Title: Znf787 (Zinc finger protein 787) in Mus musculus [Q8BIF9]

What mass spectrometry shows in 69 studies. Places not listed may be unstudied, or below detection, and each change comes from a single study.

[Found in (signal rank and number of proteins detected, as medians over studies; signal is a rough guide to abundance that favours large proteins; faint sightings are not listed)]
- bone marrow inflammatory monocytes — no. 1900 of 6700 (1 study)
- E0771 cells — no. 2100 of 6000 (1 study)
- retina — no. 2100 of 5800 (7 studies, 410 to 3700)
- glomerulus — no. 2700 of 7400 (2 studies, 2400 to 3000)
- immortalized bone marrow-derived macrophages — no. 2300 of 4900 (1 study)
- colon epithelium (Mus musculus with Citrobacter rodentium) — no. 3300 of 6300 (1 study)
- primary myoblasts — no. 3300 of 6000 (1 study)
- intestinal crypts — no. 2800 of 4100 (1 study)
- small cell lung cancer cells — no. 3300 of 5700 (1 study)
- neural retina — no. 3500 of 6200 (2 studies, 2600 to 4300)
- blood progenitor cells — no. 4100 of 8300 (1 study)
- microglia — no. 3900 of 7000 (5 studies, 2200 to 4500)
- marginal zone B cells — no. 3200 of 4900 (1 study)
- blood myeloid cells — no. 3600 of 6000 (1 study)
- splenic marginal zone B cells — no. 3200 of 4900 (1 study)
- IMG microglial cells — no. 4200 of 7700 (2 studies, 3400 to 5000)
- liver — no. 3900 of 6600 (3 studies, 3700 to 6000)
- cerebellum — no. 3800 of 6300 (2 studies, 3600 to 4100)
- liver sinusoidal endothelial cells — no. 4000 of 6500 (1 study)
- B cells — no. 3900 of 6000 (1 study)
- Th2 cells — no. 4200 of 7100 (1 study)
- embryonic fibroblasts — no. 4400 of 7700 (3 studies, 2900 to 6000)
- spinal cord macrophages — no. 4600 of 8400 (1 study)
- CD4+ T cells — no. 4500 of 7600 (2 studies, 4000 to 5100)
- CD8+ T cells — no. 4300 of 6800 (2 studies, 4100 to 4400)
- posterior presomitic mesoderm — no. 4500 of 7400 (1 study)
- mast cells — no. 4300 of 6600 (1 study)
- spleen — no. 4500 of 7200 (2 studies, 3200 to 5700)
- neural progenitor cells — no. 4200 of 6300 (1 study)
- ML-1 cells — no. 4500 of 7000 (1 study)
- BV-2 cells — no. 4600 of 7100 (2 studies, 3700 to 5500)
- somites — no. 4800 of 7500 (1 study)
- Neuro-2a cells — no. 4800 of 7200 (2 studies, 4500 to 5000)
- pancreatic cancer cells — no. 4800 of 7100 (1 study)
- anterior presomitic mesoderm — no. 4900 of 7500 (1 study)
- cultured microglia — no. 4800 of 7000 (1 study)
- kidney glomerulus — no. 5500 of 8800 (1 study)
- thymus — no. 5300 of 8000 (1 study)
- brain — no. 6200 of 9900 (1 study)

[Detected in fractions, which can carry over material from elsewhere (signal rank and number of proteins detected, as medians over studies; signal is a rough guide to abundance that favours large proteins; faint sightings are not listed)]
- embryonic stem cells, chromatin — no. 2300 of 7900 (1 study)

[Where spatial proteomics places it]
- nucleus — liver

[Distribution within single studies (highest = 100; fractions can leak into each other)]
- microglia 100, cultured microglia 11, BV-2 cells 8
- cerebellum 100, hippocampus 31, cerebral cortex 26

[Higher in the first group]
- B cells purified from lymph nodes of adult C57BL/6 mice; anti-CD40 + IL-4 (40 h) vs naive: 2.7× (n=3)
- B cells purified from lymph nodes of adult C57BL/6 mice; anti-IgM + IL-4 (40 h) vs naive: 2.4× (n=3)
- mouse Hepa1-6 hepatoma cells; 6-AN/Cys@ZIF-8 (24 h) vs untreated: 1.5× (n=4)
- immortalized bone-marrow-derived macrophages from mice; Pam3CSK4 priming then transfected Kdo2-lipid A vs untreated: quantified only in Primed + Kdo2 (n=3)
- liver of male C57BL/6 mice; NPLC0393 vs no NPLC0393, both with CCl4: 1.4× (n=3)
- sorted male germ cells from mouse testis; early pachytene vs zygotene spermatocytes: 3.2× (n=3)

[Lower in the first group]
- primary B cells from mouse lymph nodes, activated in culture; LPS + IL-4 stimulation vs naive: 5.6× (n=3)
- primary B cells from mouse lymph nodes; activated vs naive: 2.6× (n=3)
- CD19+ B cells sorted from lymph nodes of adult C57BL/6 mice; LPS and IL-4 (24 h) vs naive: 2.5× (n=3)
- B cells purified from lymph nodes of adult C57BL/6 mice; anti-IgM (40 h) vs naive: 6.3× (n=3)
- B cells purified from lymph nodes of adult C57BL/6 mice; anti-IgM + anti-CD40 (40 h) vs naive: 8.3× (n=3)
- B cells purified from lymph nodes of adult C57BL/6 mice; anti-IgM + anti-CD40 + IL-4 (40 h) vs naive: 1.8× (n=3)
- primary CD4+ T cells from mice transduced with an empty vector; CD3/CD28 activation for 48 h vs non-stimulated, empty vector: 1.5× (n=4)
- CD8+ T cells from wild-type mice; CD3/CD28 stimulation for 48 h vs not stimulated, Foxk1 knockout: 1.7× (n=4)
- mouse embryonic fibroblasts and early iPSC colonies during reprogramming with Yamanaka factors; day 3 vs day 0 of reprogramming, CYLD-deficient: 1.7× (n=3)
- immortalized adult-derived mouse microglial (IMG) cells; LPS (24 h) vs untreated, in wild type cells: 1.6× (n=3)
- kidney of C57BL/6J mice; 4 weeks vs 1 week of age: 2.1× (n=10)
- pancreatic islets of female mice; beta-cell Vps41 knockout vs floxed control: 2.8× (n=3)
- primary hepatocytes isolated from liver of adult male C57BL/6NTac mice and 2D-cultured vs liver of adult male C57BL/6NTac mice; 24 h 2D culture of primary hepatocytes vs whole liver: 4.2× (n=8)
- mouse RAW264.7 macrophage cell line; IL-4 (48 h) vs untreated: 12× (n=3, technical repeats)
- right ventricle of mice; Pkp2 conditional knockout vs control: 2.3× (n=5)
- sorted male germ cells from mouse testis; round spermatids vs late diplotene spermatocytes: 2× (n=3)

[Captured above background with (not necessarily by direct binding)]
- anti-HA pull-downs from mouse B3 pre-B cells; HA-IKZF1 wild-type pull-down vs control cells pull-down: quantified only in IKZF1 wild type (n=3)

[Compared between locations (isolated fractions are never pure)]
- Mus musculus nuclear extract; kidney vs liver, ZT4: 1.5× higher (n=3)
- Mus musculus; outer nuclear layer vs photoreceptor segments, in control mice: 6.6× higher (n=6)

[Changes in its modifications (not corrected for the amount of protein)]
- S46 phosphorylation (Q8BIF9): mouse Ba/F3 pro-B cells expressing JAK2; JAK2 V617F vs wild-type JAK2, both untreated: quantified only in V617F untreated (n=4)
- S46 phosphorylation (Q8BIF9): mouse Ba/F3 cells expressing FLT3-ITD with the insertion in the juxtamembrane domain; quizartinib (24 h) vs untreated: 2× higher (n=4)